Title: Ferulylglycine

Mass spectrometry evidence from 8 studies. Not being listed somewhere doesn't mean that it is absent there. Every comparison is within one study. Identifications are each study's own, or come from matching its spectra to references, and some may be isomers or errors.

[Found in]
- urine (Homo sapiens) | 2 studies
- cecal contents (Mus musculus) | 2 studies
- cecal contents (Mus musculus with Clostridioides difficile) | 1 study
- feces (Mus musculus) | 1 study
- cecum (Mus musculus with Escherichia coli) | 1 study
- colon mucosa (Mus musculus) | 1 study
- proximal small intestine contents (Mus musculus) | 1 study
- mid small intestine contents (Mus musculus) | 1 study
- distal small intestine contents (Mus musculus) | 1 study
- feces (microbial community with Homo sapiens) | 1 study

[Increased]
- amoxicillin vs vehicle — luminal contents of the cecum of C57BL/6 mice — 28-fold (n=6)
- amoxicillin vs vehicle — luminal contents of the colon of C57BL/6 mice — 19-fold (n=5)
- amoxicillin vs vehicle — luminal contents of the distal small intestine of C57BL/6 mice — 3.9-fold (n=6)
- amoxicillin vs vehicle — luminal contents of the mid small intestine of C57BL/6 mice — 5.4-fold (n=6)

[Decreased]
- 24 h after C. difficile challenge vs before challenge — cecal content of cefoperazone-treated adult C57BL/6 mice — 2-fold (n=7)
- 30 h after C. difficile challenge vs before challenge — cecal content of cefoperazone-treated adult C57BL/6 mice — 6.6-fold (n=7)
- week 4 vs week 1 after diagnosis — stool of people with primary Clostridioides difficile infection — 8.4-fold (n=36)